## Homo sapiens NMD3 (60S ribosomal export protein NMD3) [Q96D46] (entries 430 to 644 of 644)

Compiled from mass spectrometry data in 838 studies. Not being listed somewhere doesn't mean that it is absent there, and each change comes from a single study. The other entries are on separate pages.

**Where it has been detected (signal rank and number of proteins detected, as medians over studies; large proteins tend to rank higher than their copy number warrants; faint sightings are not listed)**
Ishikawa cells — #3100 of 5400 (2 studies, 2600 to 3600)
SK-OV-3 cells — #2800 of 4400 (2 studies, 2600 to 2900)
LOUCY cells — #2500 of 3600 (1 study)
breast — #3300 of 5900 (1 study)
CD4+ T cells — #3800 of 7700 (2 studies, 3700 to 3800)
iPSC-derived cardiomyocyte differentiation culture — #2800 of 4400 (1 study)
iPSC-derived neurons — #3500 of 6600 (5 studies, 2400 to 3900)
microglia — #3600 of 7200 (1 study)
sperm — #3000 of 5000 (3 studies, 3000 to 3900)
lung adenocarcinoma cells — #3600 of 7100 (2 studies, 2300 to 4900)
liver metastasis — #3600 of 7000 (1 study)
left atrium — #3100 of 5300 (1 study)
lung microvascular endothelial cells — #2900 of 4600 (1 study)
VCaP cells — #3700 of 7100 (1 study)
dermal microvascular endothelial cells — #3500 of 6500 (1 study)
hepatic stellate cells — #3500 of 6400 (1 study)
CD4+ CAR-T cells — #3100 of 5100 (1 study)
medulloblastoma — #3700 of 7200 (1 study)
liver — #3100 of 5000 (10 studies, middle half 2800 to 3300)
retinal pigment epithelium — #3700 of 7100 (1 study)
induced hepatocytes — #3400 of 5900 (1 study)
breast tumor — #3600 of 6700 (1 study)
double-positive cells — #3400 of 5800 (1 study)
bronchial epithelial cells — #3300 of 5500 (1 study)
bone marrow mesenchymal stromal cells — #3400 of 5800 (1 study)
hESC-derived organoids — #3800 of 7200 (1 study)
enteroids — #3600 of 6300 (1 study)
KURAMOCHI cells — #3200 of 5100 (1 study)
skeletal muscle — #3200 of 4900 (2 studies, 3100 to 3200)
neurons — #3400 of 5800 (1 study)
CD4+CCR6+ T cells — #3200 of 5000 (1 study)
iPSC-derived cardioids — #3100 of 4600 (1 study)
cultured adipocytes — #3500 of 6000 (1 study)
bronchial epithelial cells (Homo sapiens with Severe acute respiratory syndrome-related coronavirus) — #3400 of 5400 (1 study)
PNT1A cells — #3400 of 5300 (1 study)
white matter — #3900 of 6900 (1 study)
granulosa cells — #3400 of 5200 (2 studies, 2900 to 3800)
peripheral blood leukemia cells — #3500 of 5600 (3 studies, 2900 to 3700)
right atrium — #3400 of 5200 (2 studies)
peripheral blood AML blasts — #3500 of 5500 (1 study)
iPSC-derived retinal pigment epithelium — #4100 of 7600 (1 study)
pancreatic neuroendocrine neoplasm — #4000 of 7000 (1 study)
bronchial epithelial cells (Homo sapiens with Severe acute respiratory syndrome coronavirus 2) — #3500 of 5400 (1 study)
low-grade serous ovarian carcinoma cell lines — #3600 of 5500 (1 study)
head and neck squamous cell carcinoma tumor — #4600 of 9200 (1 study)
bone marrow plasma cells — #3800 of 5900 (1 study)
naive T cells — #3600 of 5400 (1 study)
HFF-1 cells (Homo sapiens with Human betaherpesvirus 5) — #3500 of 5100 (1 study)
exocrine pancreas — #3800 of 5800 (2 studies, 3100 to 4400)
memory T cells — #3700 of 5500 (1 study)
cerebral organoids — #4200 of 7200 (4 studies, 3100 to 5000)
interventricular septum — #3700 of 5400 (1 study)
CD8+ CAR-T cells — #4100 of 6400 (1 study)
prefrontal cortex — #4800 of 8500 (1 study)
AML blasts — #4000 of 5800 (2 studies, 3500 to 4400)
DKFZ-BT66 cells — #3900 of 5700 (1 study)
midbrain organoids — #4100 of 6300 (1 study)
colorectal tumor — #5200 of 10000 (1 study)
kidney — #4300 of 6400 (1 study)
jejunal enteroids — #4400 of 6700 (1 study)
iPSC-derived midbrain dopaminergic neurons — #4500 of 6800 (2 studies, 4400 to 4600)
N/TERT-1 keratinocytes — #4800 of 6900 (1 study)
iPSC-derived dopaminergic neurons — #5400 of 8800 (1 study)

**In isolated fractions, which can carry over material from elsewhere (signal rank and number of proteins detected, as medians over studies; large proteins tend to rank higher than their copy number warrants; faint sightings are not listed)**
MCF7 cells, extracellular vesicles — #220 of 2600 (1 study)
mammary epithelial cells, ribosomes — #150 of 880 (1 study)
RPE1 cells, chromatin — #840 of 4600 (1 study)
HEK293 cells, polysome fractions 9-10 — #670 of 2900 (1 study)
Huh7 cells, nucleus — #1100 of 4200 (1 study)
fibroblasts, cytosol — #1400 of 6100 (1 study)
fibroblasts, organelles — #1500 of 6700 (1 study)
fibroblasts, organelles (Homo sapiens with Murine respirovirus) — #1500 of 6700 (1 study)
fibroblasts, cytosol (Homo sapiens with Murine respirovirus) — #1400 of 5900 (1 study)
K562 cells, NP-40-soluble fraction — #1400 of 5400 (1 study)
glioblastoma cells, mitochondria-associated membranes — #1800 of 7500 (1 study)
metastatic melanoma tissue, extracellular vesicles — #1800 of 6000 (1 study)
fibroblasts, nucleus — #2000 of 6600 (1 study)
IMR-90 cells, insoluble fraction — #2100 of 7300 (1 study)

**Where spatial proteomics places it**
cytosol — NCI-H2009 cells, HEK293 cells, SGBS preadipocytes
nucleus — U2OS cells, CFBE41o- cells
cytosol, including cytoskeleton — NCI-H322 cells, U251 cells

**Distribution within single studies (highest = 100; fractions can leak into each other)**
MCF7 cells 100, LCC2 cells 52, SK-BR-3 cells 48, HCC1937 cells 43, down to HCC1187 cells 28
MCF7 cells 100, CAL-51 cells 47, T47D cells 46, HCC1419 cells 40, down to MDA-MB-157 cells 33
HL-60 cells 100, PLB-985 cells 78, HEL92.1.7 cells 61, SIG-M5 cells 56, down to SET-2 cells 24
PF-382 cells 100, COG-LL-356h cells 94, KOPN-8 cells 89, RCH-ACV cells 77, down to COG-LL-394h cells 24
KYSE-270 cells 100, SU.86.86 cells 63, TT cells 62, COR-L24 cells 38
fractions of trophectoderm stem cells: nanovesicles 100, whole 43
HEK293T cells 100, CAL-33 cells 90, SK-N-AS cells 73, Jurkat cells 36
HCT116 cells 100, HEK293T cells 59, RPE1 cells 42, U2OS cells 41
MCF7 cells 100, BLM cells 40, SK-MEL-2 cells 39, K562 cells 37, down to NCI-H2030 cells 16
PANC-1 cells 100, Panc 10.05 cells 63, HPAC cells 63, MIA PaCa-2 cells 63, down to AsPC-1 cells 50
MCF7 cells 100, GAMG cells 88, HepG2 cells 59, HEK293 cells 43, down to Jurkat cells 14
NIH:OVCAR-3 cells 100, ES-2 cells 86, JHOC-5 cells 80, OVSAHO cells 63, down to CaOV3 cells 27
fractions of neural stem cells: cytosol 100, whole 80, nucleus 36
fractions of HEK293T cells: whole 100, microsomes 67, REEP5-positive ER membrane vesicles 50

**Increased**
NS1 G184R vs NS1 G184 virus (S103/I106 background) — human A549 cells — 1.6-fold (n=6)
TGS1 knockdown vs control shRNA — human acute myeloid leukaemia cells — 1.5-fold (n=3)
EBV infection (2 days) vs uninfected — primary B cells isolated from human peripheral blood and cultured — 2-fold (n=3)
EBV infection (4 days) vs uninfected — primary B cells isolated from human peripheral blood and cultured — 1.7-fold (n=3)
EBV infection (7 days) vs uninfected — primary B cells isolated from human peripheral blood and cultured — 1.4-fold (n=3)
triple-negative breast tumor vs matched adjacent non-tumor tissue — surgically resected breast tissue from patients with triple-negative breast cancer — 1.5-fold (n=9)
SARS-CoV-2 infection (24 h) vs mock — human Calu-3 cells — 1.6-fold (n=3)
colon tumour vs non-tumour mucosa — extracellular vesicles isolated from the interstitium of human colon tissue — 3.3-fold (n=10)
90 days of differentiation vs undifferentiated stem cells — human neocortex-derived neuroepithelial stem cell cultures — 2.1-fold (n=3)
HA-tagged Orf9b expression vs mock, in wild-type cells — human HEK293 cells grown on galactose medium — quantified only in WT Orf9b (n=4)
LYSET knockout vs wild type — lysosomes purified from human HEK293T cells — 2.1-fold (n=3)
iPSC 201B7 vs parental dermal fibroblasts — human induced pluripotent stem cells 201B7 vs human dermal fibroblasts HDF1388 in culture — 2-fold (n=3)
imatinib-resistant ImR vs parental K562, both drug-free — human K562 chronic myeloid leukemia cells and their imatinib-resistant derivative ImR — 1.3-fold (n=4)
stimulation (anti-CD3/CD28, IL-12, IL-18, 18 h) vs IL-2 only — IL-2 expanded human MAIT cells isolated from blood and cultured — 1.7-fold (n=4)
FGF4 (24 h) vs control — human MCF-7 breast cancer cells — 1.7-fold (n=3)
long-term estrogen-deprived (LTED) vs parental, both serum-starved and unstimulated — human MCF7 breast cancer cells — 1.8-fold (n=3)
long-term estrogen deprivation vs parental regular medium — human MCF7 breast cancer cells — 1.8-fold (n=3)
CPYPP (10 µM, 24 h) vs untreated — human MDA-MB-435 cells — 2.8-fold (n=2)
500 nM brequinar (7 days) vs DMSO — human PaTu-8902 pancreatic cancer cells — 1.4-fold (n=3)
PC3 prostate cancer cells vs benign RWPE-1 cells, both in MEM — human PC3 prostate cancer cells vs human RWPE-1 benign prostate epithelial cells — 1.6-fold (n=3)
chronic vs acute stimulation at day 6 — in vitro stimulated primary human T cells — 1.6-fold (n=3)
olaparib vs DMSO, both ARH3 knockout with 90 min H2O2 — chromatin fraction of human U2OS ARH3 knockout cells — 1.5-fold (n=4)

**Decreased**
TWS119 (7 µmol/L) vs DMSO — chronically stimulated human primary CD8+ T cells expanded in culture — 1.8-fold (n=3)
cortical organoids (IDMA medium) vs undifferentiated iPSCs — 10-week cortical organoids differentiated from human induced pluripotent stem cells vs human induced pluripotent stem cells (UCLiOO017-A-1 line) — 2-fold (n=3)
cortical organoids (BrainPhys medium) vs undifferentiated iPSCs — 10-week cortical organoids differentiated from human induced pluripotent stem cells vs human induced pluripotent stem cells (UCLiOO017-A-1 line) — 2.1-fold (n=3)
STM METTL3 inhibitor vs DMSO — cultured human cells — 1.4-fold (n=4)
embryoid body differentiation vs undifferentiated stem cells — embryoid bodies differentiated from human H9 embryonic stem cells vs human H9 embryonic stem cells — 1.3-fold (n=3)
polychromatophilic stage vs late basophilic stage — FACS-sorted erythroid cells from in vitro differentiation of human CD34+ hematopoietic stem and progenitor cells — 1.6-fold (n=4)
orthochromatic stage vs polychromatophilic stage — FACS-sorted erythroid cells from in vitro differentiation of human CD34+ hematopoietic stem and progenitor cells — 1.7-fold (n=4)
CSC-enriched spheroids in serum-free 3D culture vs adherent parental cells in serum-containing medium — human HCT116 colorectal cancer cells — 1.9-fold (n=3)
MRPS27 knockout vs wild type — human HEK293 cells — 2.1-fold (n=4)
MRPS31 knockout vs wild type — human HEK293 cells — 1.8-fold (n=4)
day 11 vs day 7 of culture — human hematopoietic stem cells cultured ex vivo — 3.6-fold (n=4)
day 7 vs day 0 of differentiation — human imBMEP-A immortalized bone marrow erythroid progenitor cells — 4.5-fold (n=8)
Ngn2-induced neurons (18 days) vs hiPSCs — human hiPSC-derived Ngn2-induced neurons vs human hiPSCs — 2.2-fold (n=2)
day 4 vs day 0 of neuronal differentiation — H9 human embryonic stem cells differentiating into induced neurons by NGN2 induction — 1.4-fold (n=2)
day 6 vs day 0 of neuronal differentiation — H9 human embryonic stem cells differentiating into induced neurons by NGN2 induction — 1.5-fold (n=2)
9 days of differentiation vs undifferentiated iPSCs — human iPSC-derived NGN2-induced glial-free excitatory neurons (igNeurons) differentiated from iPSCs — 2-fold (n=3)
day 40 neurons vs undifferentiated iPSCs — human iPSC-derived NGN2-induced glial-free excitatory neurons (igNeurons) differentiated from iPSCs — 15-fold (n=3)
day 14 of neuronal induction vs undifferentiated iPSCs — human iPSC-derived cells carrying doxycycline-inducible NGN2, cultured feeder-free — 1.7-fold (n=3)
day 7 of neuronal differentiation vs undifferentiated iPSCs — human KOLF2.1J iPSCs differentiated into neurons in culture — 1.8-fold (n=5)
day 10 of neuronal differentiation vs undifferentiated iPSCs — human KOLF2.1J iPSCs differentiated into neurons in culture — 2-fold (n=5)
day 14 of neuronal differentiation vs undifferentiated iPSCs — human KOLF2.1J iPSCs differentiated into neurons in culture — 2.4-fold (n=5)
day 21 of neuronal differentiation vs undifferentiated iPSCs — human KOLF2.1J iPSCs differentiated into neurons in culture — 2.2-fold (n=5)
day 28 of neuronal differentiation vs undifferentiated iPSCs — human KOLF2.1J iPSCs differentiated into neurons in culture — 2.1-fold (n=5)
day 5 vs day 0 of doxycycline-induced NGN3 differentiation — human NGN3-inducible iPSC-derived neurons (NGN3m line) differentiated in culture — 1.8-fold (n=3)
day 5 vs day 3 of doxycycline-induced NGN3 differentiation — human NGN3-inducible iPSC-derived neurons (NGN3m line) differentiated in culture — 1.6-fold (n=3)
day 7 of differentiation vs day 0 iPSCs — human Ff-I01 iPSCs differentiated into hepatocyte-like cells in 2D culture — 1.6-fold (n=3)
day 9 of differentiation vs day 0 iPSCs — human Ff-I01 iPSCs differentiated into hepatocyte-like cells in 2D culture — 1.6-fold (n=3)
day 11 of differentiation vs day 0 iPSCs — human Ff-I01 iPSCs differentiated into hepatocyte-like cells in 2D culture — 1.9-fold (n=3)
day 13 of differentiation vs day 0 iPSCs — human Ff-I01 iPSCs differentiated into hepatocyte-like cells in 2D culture — 1.9-fold (n=3); this study has 2 more such comparisons
PMA vs untreated, in SNORD127-inactivated cells — human K562 cells with SNORD127 gene inactivated — 1.6-fold (n=3)
differentiation day 4 (96 h) vs proliferating myoblasts (day -1) — immortalized human KM155C25 skeletal muscle satellite cells — 1.3-fold (n=3)
day 15 of differentiation vs day 0, wild type — human LUHMES cells differentiated towards neurons in culture — 1.8-fold (n=3)
co-culture with neural progenitor cells vs spheroids alone — human MCF-7 breast cancer cells FACS-sorted from 3D spheroids — 2.4-fold (n=4)
doxycycline-induced CTTN knockdown vs uninduced — Mel-167 circulating melanoma tumor cell line with doxycycline-inducible CTTN shRNA — 1.6-fold (n=3)
CAF-induced MDSC vs immature dendritic cells — monocyte-derived myeloid cells from healthy human blood donors — 1.5-fold (n=3)
RMC-7977 (168 h) vs DMSO — human PANC-1 pancreatic cancer cells — 1.6-fold (n=3)
day 8 vs day 0 of neuronal induction, 2D culture — human ReNcell neural stem cells differentiated into neurons — 1.7-fold (n=2)
day 18 vs day 0 of neuronal induction, 2D culture — human ReNcell neural stem cells differentiated into neurons — 1.7-fold (n=2)
differentiated vs undifferentiated, wild type — human SH-SY5Y neuroblastoma cells — 2.1-fold (n=3)
PIK3R2 siRNA vs nonspecific siRNA — human SKOV3 ovarian cancer cells — 1.5-fold (n=3)
MZ1-resistant vs parental — human SUM159 breast cancer cells — 2.1-fold (n=4)
PMA-differentiated M0 macrophages vs undifferentiated THP-1 monocytes — PMA-differentiated human THP-1 macrophages vs human THP-1 cells — 1.5-fold (n=3)
32 °C vs 37 °C in non-silencing control cells — human U-2 OS osteosarcoma cells — 1.7-fold (n=4)
H2O2 (60 min) vs untreated — chromatin fraction of human U2OS cells — 1.6-fold (n=4)
TA shRNA knockdown vs no knockdown, both with doxycycline for 9 days — human WaGa Merkel cell carcinoma cells — 1.7-fold (n=3)

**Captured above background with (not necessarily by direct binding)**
GST-Spike tail (1237-1273) pull-down vs GST alone — glutathione-Sepharose pull-downs from human 293T cell lysate — quantified only in Full tail (n=3)
Cavin3-GFP pull-down vs GFP alone — anti-GFP pull-downs from human A431 cells expressing GFP — quantified only in A431 Cavin3 (n=3)
IQGAP3 promoter region 1 DNA pull-down vs control pull-down — biotinylated DNA pull-downs from nuclear extracts of human glioblastoma stem cells — quantified only in promoter region 1 (n=2)
IQGAP3 promoter region 2 DNA pull-down vs control pull-down — biotinylated DNA pull-downs from nuclear extracts of human glioblastoma stem cells — quantified only in promoter region 2 (n=2)
G73,74A FUBI-eS30-StHA pull-down vs HASt-GFP pull-down — StrepTactin pull-downs from human HEK293 Flp-In T-REx cells — quantified only in G73,74A mutant (n=3)
G74V FUBI-eS30-StHA pull-down vs HASt-GFP pull-down — StrepTactin pull-downs from human HEK293 Flp-In T-REx cells — quantified only in G74V mutant (n=3)
K57A-Rlig1 pull-down vs bead control, menadione-treated cells — pull-downs with recombinant K57A-Rlig1 from lysates of human HEK293 Rlig1-knockout cells vs pull-downs with beads alone from lysates of human HEK293 Rlig1-knockout cells — 2.7-fold (n=3)
TwinStrep-AMPK alpha1 pull-down vs vector control pull-down — Strep affinity pull-downs from human HEK293T cells — 6.7-fold (n=3)
organic solvent extraction of cross-linked nucleic acid-protein complexes vs total cell lysate — human 293T cells — 4.7-fold (n=3)
SFB-FAM134B pull-down vs SFB-empty pull-down, both with non-targeting siRNA — pull-downs of SFB-tagged proteins from human HEK293T cells — 2.9-fold (n=3)
Flag-p62 pull-down vs empty vector pull-down — anti-Flag pull-downs from human HEK293T cells — 13-fold (n=3)
STAT1-TurboID vs TurboID-GFP, no IFN-α2 — streptavidin pull-downs of biotinylated proteins from human MRC-5/hTERT lung fibroblasts expressing TurboID fusions — quantified only in STAT1 0 min (n=3)
StcE E447D pull-down vs unenriched lysate — StcE E447D mucin pull-downs from human OVCAR-3 ovarian cancer cell lysate vs human OVCAR-3 ovarian cancer cell lysate — 19-fold (n=3)
GFP-TPX2 pull-down vs GFP alone — anti-GFP pull-downs from human U2OS cells — quantified only in GFP-TPX2 (n=3)
surface-biotinylated capture vs control capture, normoxia — streptavidin pull-downs from human U87MG glioma cells — quantified only in Surface normoxia (n=3)
endocytosed biotinylated capture vs control capture, normoxia — streptavidin pull-downs from human U87MG glioma cells — quantified only in Endocytosed normoxia (n=3)

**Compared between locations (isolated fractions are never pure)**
nucleus vs cytosol, resting cells — Homo sapiens CD4+ T cells — 4.8-fold lower (n=3)
membrane/organelle fraction vs cytosol, resting cells — Homo sapiens CD4+ T cells — 3.2-fold lower (n=3)
nucleus vs cytoplasm in mock-infected cells — Homo sapiens cultured cells — 3.7-fold higher (n=4)
microsomes vs cell lysate — human HEK293T cells expressing cleavable epitope-tagged REEP5 — 1.5-fold lower (n=3)
hiPS cells vs HEK293 cells, both carrying inducible KRAB-dCas9 — Homo sapiens — 2.5-fold lower (n=3)
KURAMOCHI vs OVSAHO cells — Homo sapiens — 1.6-fold lower (n=6)
KURAMOCHI vs NIHOVCAR3 cells — Homo sapiens — 2.5-fold lower (n=6)
CD44-negative GLAST-negative oligodendrocyte-like cells vs CD44-positive GLAST-positive astrocyte-like cells — sorted cells of the IDH1-mutant astrocytoma-derived line LGG275 after growth factor withdrawal — 1.9-fold lower (n=3)
MCF-7 vs HEK293 cells — Homo sapiens — 8.6-fold higher (n=3)
nucleus vs whole cell input — human neural stem cells — 2.2-fold lower (n=4)
nucleus vs cytosol — human neural stem cells — 2.7-fold lower (n=4)
RKO cells vs iPSCs — Homo sapiens — 1.4-fold higher (n=3)
fibroblast-like synoviocytes vs mesenchymal stromal cells — Homo sapiens — 2.9-fold lower (n=5)

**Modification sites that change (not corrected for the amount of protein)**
S462 phosphorylation (Q96D46): 14H SGK inhibitor vs DMSO, both with IGF1 — human HEK293 cells — 1.4-fold lower (n=3)
S468 phosphorylation (Q96D46): hypoxia and glucose deprivation vs normoxia and glucose-replete — human 5637 bladder cancer cells — 1.6-fold higher (n=3)
S468 phosphorylation (Q96D46): SARS-CoV-2 infection (24 h) vs mock — human A549-ACE2 cells — 1.7-fold higher (n=3)
S468 phosphorylation (Q96D46): 10% serum (10 min) vs untreated — human HaCaT cells — 51-fold lower (n=4)
S468 phosphorylation (Q96D46): monkeypox virus infection (24 h) vs mock — human foreskin fibroblast HFF-1 cells — 2.9-fold higher (n=5)
S468 phosphorylation (Q96D46): PIM3 overexpression vs control — human liver cancer cells — 1.7-fold lower (n=3)
S468 phosphorylation (Q96D46): lapatinib (24 h) vs DMSO — human OE19 oesophageal adenocarcinoma cells — 1.6-fold higher (n=3)
S468 phosphorylation (Q96D46): cisplatin for 24 h vs untreated, V5-CT45 cells — human OVCAR5 ovarian cancer cells — 2.2-fold higher (n=4)
S468 phosphorylation (Q96D46): USP7 inhibitor (2 h) vs untreated — human retinal pigment epithelial cells — 2-fold higher (n=3)
S468 phosphorylation (Q96D46): USP7 inhibitor (4 h) vs untreated — human retinal pigment epithelial cells — 1.9-fold higher (n=2)
S468 phosphorylation (Q96D46): DYRK1A(WT)-SFB overexpression vs parental — human RPE-1 retinal pigment epithelial cells — 1.8-fold higher (n=4)
S468 phosphorylation (Q96D46): kinase-dead DYRK1A(K188R)-SFB vs wild-type DYRK1A-SFB overexpression — human RPE-1 retinal pigment epithelial cells — 1.8-fold lower (n=4)
S468 phosphorylation (Q96D46): hypoxia and glucose deprivation vs normoxia and glucose-replete — human T24 bladder cancer cells — 2.2-fold higher (n=3)
S468 phosphorylation (Q96D46): thapsigargin (1 h) vs DMSO control — human U2OS cells — 1.9-fold higher (n=4)
T433 phosphorylation (Q96D46): additional 10% serum (10 min) vs untreated — human SU-DHL-4 cells — 7-fold higher (n=4)
T470 phosphorylation (Q96D46): hypoxia and glucose deprivation vs normoxia and glucose-replete — human 5637 bladder cancer cells — 1.7-fold higher (n=3)
T470 phosphorylation (Q96D46): SARS-CoV-2 infection (24 h) vs mock — human A549-ACE2 cells — 1.7-fold higher (n=3)
T470 phosphorylation (Q96D46): monkeypox virus infection (24 h) vs mock — human foreskin fibroblast HFF-1 cells — 2.1-fold higher (n=5)
T470 phosphorylation (Q96D46): cisplatin for 24 h vs untreated, V5-CT45 cells — human OVCAR5 ovarian cancer cells — 2.5-fold higher (n=4)
T470 phosphorylation (Q96D46): USP7 inhibitor (2 h) vs untreated — human retinal pigment epithelial cells — 2.1-fold higher (n=3)
T470 phosphorylation (Q96D46): USP7 inhibitor (4 h) vs untreated — human retinal pigment epithelial cells — 2-fold higher (n=2)
T470 phosphorylation (Q96D46): DYRK1A(WT)-SFB overexpression vs parental — human RPE-1 retinal pigment epithelial cells — 1.8-fold higher (n=4)
T470 phosphorylation (Q96D46): kinase-dead DYRK1A(K188R)-SFB vs wild-type DYRK1A-SFB overexpression — human RPE-1 retinal pigment epithelial cells — 1.9-fold lower (n=4)
T470 phosphorylation (Q96D46): 8 days vs 0 min of differentiation — human pluripotent stem cells differentiating into cerebral organoids — 1.6-fold lower (n=4)
T470 phosphorylation (Q96D46): hypoxia and glucose deprivation vs normoxia and glucose-replete — human T24 bladder cancer cells — 1.9-fold higher (n=3)